## CPNE3 – Copine-3, Homo sapiens (entries 1 to 298 of 1192)

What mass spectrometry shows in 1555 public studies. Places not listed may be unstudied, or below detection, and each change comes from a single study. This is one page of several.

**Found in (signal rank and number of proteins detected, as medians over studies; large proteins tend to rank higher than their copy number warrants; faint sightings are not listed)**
* low-density neutrophils | rank 130 of 3200 (1 study)
* OV231 cells | rank 200 of 7200 (1 study)
* NCI-H660 cells | rank 230 of 9500 (1 study)
* D283 Med cells | rank 240 of 9600 (1 study)
* LNCaP AI cells | rank 210 of 6700 (1 study)
* colon submucosa/wall | rank 150 of 3000 (1 study)
* SCC13 cells | rank 200 of 4400 (1 study)
* vertebra | rank 230 of 5700 (1 study)
* neutrophils | rank 170 of 3100 (4 studies, 100 to 240)
* low-grade serous ovarian cancer cells | rank 180 of 3400 (1 study)
* blood neutrophils | rank 190 of 3800 (9 studies, middle half 170 to 220)
* pelvis | rank 230 of 5400 (1 study)
* articular chondrocytes | rank 270 of 7200 (1 study)
* pelvis bone marrow | rank 240 of 5500 (1 study)
* head and neck squamous cell carcinoma tumor | rank 320 of 9200 (1 study)
* JJN-3 cells | rank 320 of 8400 (1 study)
* LNCaP cells | rank 270 of 5000 (8 studies, middle half 190 to 330)
* LP-1 cells | rank 340 of 8100 (1 study)
* NCI-H292 cells | rank 180 of 2000 (1 study)
* cultured cancer cells | rank 370 of 8300 (1 study)
* prostate cancer organoids | rank 340 of 7100 (1 study)
* 1321N1 cells | rank 430 of 11000 (1 study)
* patient-derived tumoroids | rank 340 of 6600 (1 study)
* SNU-C5 cells | rank 370 of 8000 (1 study)
* SNU-C5 cells (Homo sapiens with Escherichia coli) | rank 400 of 9100 (1 study)
* SK-BR-3 cells | rank 320 of 5600 (3 studies, 150 to 610)
* RPMI-8226 cells | rank 310 of 4900 (3 studies, 200 to 700)
* hTERT RPE-1 cells | rank 380 of 7100 (3 studies, 360 to 560)
* H441 cells | rank 400 of 7600 (3 studies, 74 to 500)
* thoracic aorta | rank 380 of 6800 (1 study)
* osteoblasts | rank 400 of 7100 (1 study)
* vertebra bone marrow | rank 350 of 5400 (1 study)
* Flp-In T-REx 293 cells | rank 440 of 8300 (1 study)
* glomeruli | rank 280 of 3300 (2 studies, 250 to 300)
* decidua | rank 210 of 1900 (1 study)
* KURAMOCHI cells | rank 350 of 5100 (1 study)
* LS1034 cells | rank 440 of 7900 (1 study)
* cartilage chondrocytes | rank 280 of 3100 (1 study)
* ES-2 cells | rank 340 of 4800 (1 study)
* MCF7 and T47D cells | rank 430 of 7400 (1 study)
* LS180 cells | rank 520 of 11000 (1 study)
* ventricular zone | rank 260 of 2600 (1 study)
* colon cancer cells | rank 410 of 6100 (1 study)
* QBI-293 cells | rank 440 of 7000 (1 study)
* PC-3 cells | rank 400 of 5800 (10 studies, middle half 310 to 600)
* MCF7 cells | rank 340 of 4000 (38 studies, middle half 240 to 510)
* esophageal epithelium | rank 270 of 2500 (1 study)
* HCCLM3 cells | rank 420 of 5800 (1 study)
* bladder cancer cell lines | rank 380 of 4900 (1 study)
* organotypic epidermis | rank 450 of 6700 (1 study)
* iPSC-derived cardioids | rank 370 of 4600 (1 study)
* retinal pigment epithelium | rank 470 of 7100 (1 study)
* peripheral blood AML blasts | rank 420 of 5500 (1 study)
* mammary epithelial and breast cancer cell lines | rank 370 of 4300 (1 study)
* cervical squamous cell carcinoma cells | rank 450 of 6300 (1 study)
* glioblastoma stem cells | rank 330 of 3400 (1 study)
* epithelial cells | rank 300 of 2900 (1 study)
* craniopharyngioma | rank 340 of 3600 (1 study)
* glioma stem cells | rank 480 of 7000 (3 studies, 200 to 820)
* OVSAHO cells | rank 400 of 5000 (1 study)
* KMS-34 cells | rank 390 of 4700 (1 study)
* UPMM3 cells | rank 330 of 3200 (1 study)
* femoral artery | rank 350 of 3600 (1 study)
* skull | rank 380 of 4200 (2 studies, 310 to 440)
* prostate tumor orthograft (Homo sapiens with Mus musculus) | rank 320 of 3000 (1 study)
* liver sinusoidal endothelial cells | rank 490 of 6800 (1 study)
* skull bone marrow | rank 390 of 4300 (1 study)
* IMR-90 cells | rank 510 of 7500 (1 study)
* EGI-1 cells | rank 460 of 5800 (1 study)
* GSC456 glioblastoma stem cells | rank 510 of 7000 (1 study)
* HCT116 cells | rank 460 of 5600 (30 studies, middle half 340 to 520)
* Patu-T cells | rank 320 of 2800 (1 study)
* HLE-B3 cells | rank 420 of 4600 (1 study)
* A549-hACE2 cells | rank 510 of 6700 (1 study)
* RKO cells | rank 460 of 5600 (8 studies, middle half 280 to 570)
* fibroblasts (Homo sapiens with Human betaherpesvirus 5) | rank 520 of 6900 (1 study)
* A549-hACE2 cells (Homo sapiens with Severe acute respiratory syndrome coronavirus 2) | rank 510 of 6700 (1 study)
* 293T cells (Homo sapiens with Severe acute respiratory syndrome coronavirus 2) | rank 540 of 7600 (1 study)
* Purkinje cells | rank 370 of 3400 (1 study)
* intestinal epithelial cell monolayers | rank 470 of 5500 (1 study)
* A-498 cells | rank 540 of 7400 (1 study)
* OV81.2 cells | rank 540 of 7200 (1 study)
* U251 cells | rank 470 of 5400 (3 studies, 410 to 710)
* enteroids | rank 520 of 6300 (1 study)
* OPM-2 cells | rank 590 of 8100 (1 study)
* KBM-7 cells | rank 570 of 7500 (1 study)
* placenta barrier model | rank 550 of 7000 (1 study)
* 293T cells | rank 480 of 5400 (2 studies, 420 to 540)
* NIH:OVCAR-3 cells | rank 460 of 4900 (1 study)
* A549 cells (Homo sapiens with Influenza A virus) | rank 610 of 8600 (3 studies, 500 to 850)
* sweat | rank 200 of 920 (2 studies, 200 to 210)
* A431/CCKBR cells | rank 400 of 3500 (1 study)
* HEK293 Flp-In cells | rank 620 of 8400 (1 study)
* PC-3 and PC-3M cells | rank 340 of 2600 (1 study)
* VCaP cells | rank 530 of 6300 (2 studies, 460 to 610)
* colorectal adenoma | rank 490 of 5200 (2 studies, 320 to 660)
* MFM223 and MDA-MB-231 cells | rank 570 of 6900 (1 study)
* gingival fibroblasts (Homo sapiens with Human alphaherpesvirus 1) | rank 500 of 5200 (1 study)
* luminal progenitor cells | rank 530 of 5800 (1 study)
* 92-1 cells | rank 380 of 2900 (1 study)
* iris | rank 370 of 2800 (1 study)
* PEO1 cells | rank 560 of 6300 (1 study)
* CD4+CCR6+ T cells | rank 500 of 5000 (1 study)
* myocardium | rank 380 of 2800 (1 study)
* MelJuSo cells | rank 510 of 5000 (2 studies, 360 to 660)
* diffuse intrinsic pontine glioma cells | rank 370 of 2600 (1 study)
* saliva (microbial community with Homo sapiens) | rank 250 of 1200 (2 studies, 78 to 430)
* SKOV3-IP1 cells | rank 570 of 6300 (1 study)
* sputum | rank 310 of 1800 (3 studies, 140 to 470)
* iPSC-derived retinal pigment epithelium | rank 640 of 7600 (1 study)
* HEK293A cells | rank 480 of 4400 (1 study)
* gingival crevicular fluid (Homo sapiens with microbial community) | rank 360 of 2500 (1 study)
* vertebral bone marrow | rank 200 of 760 (1 study)
* SW1463 cells | rank 680 of 8600 (1 study)
* pancreatic islets | rank 510 of 4700 (3 studies, 480 to 1200)
* MNT-1 cells | rank 560 of 5800 (2 studies, 560 to 570)
* A549 cells (Homo sapiens with Influenza B virus) | rank 550 of 5300 (1 study)
* pleura | rank 560 of 5500 (1 study)
* T-REx-293 cells | rank 640 of 7100 (2 studies, 460 to 810)
* A375R cells | rank 570 of 5600 (1 study)
* kidney tubular epithelial cells | rank 730 of 9200 (1 study)
* Tig120 fibroblasts | rank 450 of 3500 (1 study)
* IGROV1 cells | rank 550 of 5200 (1 study)
* prostate tumor xenograft | rank 300 of 1500 (1 study)
* skin organoid epidermis | rank 650 of 7100 (1 study)
* HT-1080 cells | rank 550 of 5000 (5 studies, 470 to 650)
* HSMM-C3 cells | rank 500 of 4100 (1 study)
* SH-SY5Y cells | rank 660 of 7300 (14 studies, middle half 610 to 870)
* JHOC-5 cells | rank 640 of 6900 (2 studies, 410 to 880)
* BJ-5ta cells | rank 620 of 6400 (1 study)
* esophagus | rank 410 of 2800 (6 studies, 160 to 800)
* medulloblastoma tumor | rank 720 of 8300 (1 study)
* bone marrow mesenchymal stem cells | rank 590 of 5500 (2 studies, 430 to 750)
* NCI-H2030 cells | rank 600 of 5600 (2 studies, 400 to 790)
* iPSC-derived microglia | rank 650 of 6500 (3 studies, 520 to 980)
* CHP-212 cells | rank 350 of 1900 (1 study)
* HUVEC-CS cells | rank 620 of 5900 (1 study)
* HBEC3-KT cells | rank 550 of 4600 (1 study)
* HFFF-TERT fibroblasts (Homo sapiens with human cytomegalovirus) | rank 620 of 5800 (1 study)
* trigeminal ganglion | rank 390 of 2300 (1 study)
* prostate cancer cells | rank 550 of 4500 (4 studies, 130 to 1300)
* oral squamous cell carcinoma | rank 550 of 4600 (1 study)
* UPMD2 cells | rank 460 of 3200 (1 study)
* BPH1 cells | rank 330 of 1600 (1 study)
* KM12SM cells | rank 670 of 6700 (1 study)
* chorionic villi | rank 320 of 1500 (1 study)
* Ramos cells | rank 550 of 4500 (5 studies, 420 to 1200)
* NCH82 cells | rank 420 of 2600 (1 study)
* HAP1 cells | rank 690 of 7000 (10 studies, middle half 630 to 790)
* CHLA-266 cells | rank 430 of 2700 (1 study)
* pericytes | rank 670 of 6500 (1 study)
* infrarenal aorta | rank 400 of 2300 (1 study)
* H1299 cells | rank 710 of 7300 (3 studies, 190 to 900)
* SK-OV-3 cells | rank 550 of 4400 (4 studies, 400 to 770)
* pancreatic duct-like organoids | rank 600 of 5200 (2 studies, 540 to 650)
* RT-112 cells | rank 420 of 2600 (2 studies, 360 to 490)
* olfactory mucosa | rank 480 of 3300 (1 study)
* ovarian clear cell carcinoma cells | rank 650 of 6100 (1 study)
* A375 cells | rank 640 of 5800 (15 studies, middle half 560 to 900)
* giant cell tumor of bone cells | rank 710 of 7000 (1 study)
* HEK293T cells | rank 600 of 5100 (48 studies, middle half 510 to 870)
* lymphoblastoid cells | rank 510 of 3600 (2 studies, 420 to 590)
* teratoma | rank 490 of 3400 (1 study)
* internal thoracic artery endothelial cells | rank 460 of 3000 (1 study)
* nasal epithelium ALI culture | rank 560 of 4300 (1 study)
* differentiated neurons | rank 480 of 3200 (1 study)
* HEK293 cells | rank 630 of 5400 (53 studies, middle half 460 to 760)
* breast | rank 560 of 4200 (4 studies, 460 to 620)
* HaCaT cells | rank 410 of 2300 (10 studies, middle half 330 to 660)
* TT cells | rank 780 of 8100 (1 study)
* Hs 578T cells | rank 660 of 5800 (1 study)
* iPSC-derived podocytes | rank 500 of 3400 (1 study)
* HMEC-1 cells | rank 500 of 3300 (1 study)
* SW48 cells | rank 500 of 3400 (1 study)
* limbal epithelial stem cells | rank 560 of 4100 (1 study)
* SK-N-SH cells | rank 500 of 3300 (1 study)
* A549 cells | rank 690 of 6300 (28 studies, middle half 500 to 1000)
* GP2d cells | rank 690 of 6200 (1 study)
* UMRC-2 cells | rank 430 of 2400 (1 study)
* left ventricle myocardium | rank 460 of 2700 (2 studies, 450 to 470)
* H1792 cells | rank 470 of 2900 (1 study)
* colon goblet cells | rank 720 of 6800 (1 study)
* KM12 cells | rank 650 of 5500 (2 studies, 600 to 710)
* A549 cells (Homo sapiens with Human adenovirus C serotype 5) | rank 660 of 5600 (1 study)
* pancreatic tumor | rank 800 of 8200 (2 studies, 740 to 860)
* epidermis | rank 340 of 1400 (4 studies, 160 to 480)
* LGG275 astrocytoma cells | rank 640 of 5300 (1 study)
* NCI-H1568 cells | rank 750 of 7200 (1 study)
* MEL202 R625G-DEG cells | rank 790 of 7900 (1 study)
* left ventricle | rank 630 of 5000 (3 studies, 570 to 660)
* melanoma | rank 760 of 7300 (3 studies, 690 to 1100)
* DKFZ-BT66 cells | rank 670 of 5700 (1 study)
* Flp-In 293 cells | rank 780 of 7700 (1 study)
* RD cells | rank 780 of 7700 (2 studies, 730 to 830)
* N/TERT keratinocytes | rank 610 of 4700 (1 study)
* SK-N-BE(2) cells (Homo sapiens with Human alphaherpesvirus 3) | rank 670 of 5600 (1 study)
* cholangiocytes | rank 770 of 7500 (1 study)
* thrombus | rank 380 of 1800 (2 studies, 270 to 480)
* SU-DIPGXIII cells | rank 460 of 2600 (1 study)
* naive T cells | rank 660 of 5400 (1 study)
* nasal epithelium ALI culture (Homo sapiens with Severe acute respiratory syndrome coronavirus 2) | rank 590 of 4300 (1 study)
* DU145 cells | rank 710 of 6200 (2 studies)
* blood | rank 530 of 3400 (1 study)
* breast tumor | rank 550 of 3700 (8 studies, middle half 520 to 590)
* KCNR cells | rank 850 of 8700 (1 study)
* NCI-H1975 cells | rank 670 of 5500 (2 studies, 460 to 890)
* BT-474 cells | rank 700 of 5800 (4 studies, 240 to 790)
* UM-UC-3 cells | rank 590 of 4100 (2 studies, 550 to 620)
* foreskin fibroblasts | rank 500 of 3000 (3 studies, 420 to 1100)
* pancreatic stellate cells | rank 470 of 2600 (2 studies, 450 to 490)
* U1 cells (Homo sapiens with Human immunodeficiency virus 1) | rank 740 of 6400 (1 study)
* astrocytes (Homo sapiens with Human immunodeficiency virus 1 with Severe acute respiratory syndrome coronavirus 2) | rank 690 of 5600 (1 study)
* U2OS cells | rank 680 of 5400 (17 studies, middle half 540 to 1100)
* HPNE cells | rank 650 of 4900 (1 study)
* cartilage | rank 230 of 620 (1 study)
* ReN-derived astrocytes | rank 450 of 2300 (1 study)
* WaGa cells (Homo sapiens with Merkel cell polyomavirus) | rank 600 of 4200 (1 study)
* pancreatic stroma | rank 420 of 2000 (1 study)
* uterine fluid | rank 460 of 2400 (1 study)
* adrenal gland | rank 740 of 6300 (3 studies, 530 to 850)
* A549 cells (Homo sapiens with Simian adenovirus Y25 with Severe acute respiratory syndrome coronavirus 2) | rank 750 of 6400 (1 study)
* HaCaT cells (Homo sapiens with Human alphaherpesvirus 1) | rank 710 of 5800 (1 study)
* hepatic stellate cells | rank 750 of 6400 (1 study)
* endothelial cells | rank 620 of 4300 (1 study)
* valve interstitial cells | rank 820 of 7600 (1 study)
* 1BR3-hTERT cells | rank 810 of 7400 (1 study)
* astrocytes (Homo sapiens with Severe acute respiratory syndrome coronavirus 2) | rank 700 of 5600 (1 study)
* A431 cells | rank 740 of 6200 (4 studies, 440 to 1100)
* SK-N-SH cells (Homo sapiens with Japanese encephalitis virus) | rank 540 of 3200 (1 study)
* medulloblastoma | rank 830 of 7700 (2 studies, 700 to 970)
* nasal mucosa | rank 470 of 2400 (2 studies, 260 to 680)
* Ewing sarcoma xenograft tumors (Homo sapiens with Mus musculus) | rank 710 of 5600 (1 study)
* osteosarcoma cells | rank 800 of 7100 (1 study)
* BLM cells | rank 840 of 7700 (1 study)
* PeTa cells | rank 580 of 3700 (1 study)
* OSU-CLL cells | rank 280 of 840 (1 study)
* skin dermal-epidermal junction | rank 290 of 920 (1 study)
* SNU-423 cells | rank 780 of 6600 (1 study)
* SK-N-SH cells (Homo sapiens with West Nile virus) | rank 550 of 3200 (1 study)
* right atrium | rank 700 of 5200 (2 studies, 580 to 810)
* liver spheroids | rank 590 of 3700 (2 studies, 580 to 590)
* left atrium | rank 700 of 5300 (1 study)
* MO3.13 cells | rank 430 of 2000 (3 studies, 190 to 960)
* intracranial artery | rank 200 of 420 (1 study)
* jejunal enteroids | rank 800 of 6700 (1 study)
* U-87 MG cells | rank 700 of 5200 (4 studies, 680 to 740)
* PNT1A cells | rank 710 of 5300 (1 study)
* CD4+ T cells | rank 860 of 7700 (3 studies, 780 to 1900)
* NALM-6 cells | rank 890 of 8100 (1 study)
* synovial membrane | rank 820 of 7000 (1 study)
* peripheral blood leukemia cells | rank 740 of 5600 (3 studies, 510 to 1100)
* cortical organoids | rank 690 of 4900 (4 studies, 360 to 2000)
* epidermal keratinocytes | rank 540 of 2900 (3 studies, 370 to 1400)
* DLD-1 cells | rank 680 of 4600 (7 studies, 440 to 1000)
* RCC4 cells | rank 800 of 6300 (1 study)
* KM12C cells | rank 820 of 6800 (1 study)
* SK-MEL-147 cells | rank 900 of 8000 (1 study)
* bone marrow stromal cells | rank 530 of 2800 (2 studies, 480 to 590)
* OE19 cells | rank 580 of 3200 (1 study)
* liver metastasis | rank 850 of 7000 (1 study)
* brain organoids (Homo sapiens with Oropouche virus) | rank 730 of 5200 (1 study)
* AC16 cells | rank 820 of 6500 (2 studies, 690 to 940)
* HPDE cells | rank 510 of 2500 (1 study)
* OVCAR-3 cells | rank 880 of 7300 (3 studies, 810 to 1000)
* bronchoalveolar lavage fluid | rank 450 of 1900 (4 studies, 220 to 820)
* memory T cells | rank 760 of 5500 (1 study)
* MCF10A cells | rank 690 of 4500 (10 studies, middle half 580 to 800)
* 3D bone model | rank 590 of 3300 (1 study)
* pancreatic cancer cells | rank 810 of 6300 (3 studies, 810 to 2200)
* trophoblast stem cells | rank 740 of 5200 (2 studies, 640 to 840)
* MAST109 cells | rank 960 of 8700 (1 study)
* pancreatic β-like cell spheroids | rank 500 of 2400 (1 study)
* LS174T cells | rank 710 of 4700 (2 studies, 540 to 880)
* leukocytes | rank 310 of 880 (1 study)
* occipital artery | rank 670 of 4200 (1 study)
* temporal artery | rank 670 of 4200 (1 study)
* Ishikawa cells | rank 760 of 5400 (2 studies, 640 to 880)
* gastric cancer cell lines | rank 900 of 7500 (1 study)
* kidney tubulointerstitium | rank 860 of 6800 (1 study)
* neuroepithelial stem cells | rank 590 of 3200 (1 study)
* C-28/I2 cells | rank 650 of 3800 (1 study)
* lens | rank 310 of 880 (2 studies, 280 to 340)
* SW620 cells | rank 850 of 6500 (5 studies, 560 to 1100)
* brainstem | rank 670 of 4000 (1 study)
* MDA-MB-435 cells | rank 480 of 2000 (1 study)
* lung tumor | rank 730 of 4700 (5 studies, 550 to 940)
* DKFZ-BT40 cells | rank 800 of 5600 (1 study)
* AGS cells | rank 780 of 5300 (3 studies, 620 to 810)
* BxPC-3 cells | rank 520 of 2400 (1 study)
* MKL-1 cells (Homo sapiens with Merkel cell polyomavirus) | rank 670 of 3900 (1 study)
* meninges | rank 570 of 2800 (2 studies, 410 to 730)
* WM239A cells | rank 910 of 7200 (1 study)
* ovarian tumor | rank 920 of 7300 (3 studies, 830 to 1200)
* SUIT-2 cells | rank 540 of 2500 (1 study)
* metastatic pancreatic ductal adenocarcinoma tumor | rank 910 of 7000 (1 study)
* anterior lens capsule | rank 800 of 5500 (1 study)
* lung | rank 600 of 3100 (9 studies, middle half 540 to 910)
* dental pulp stem cells | rank 720 of 4400 (1 study)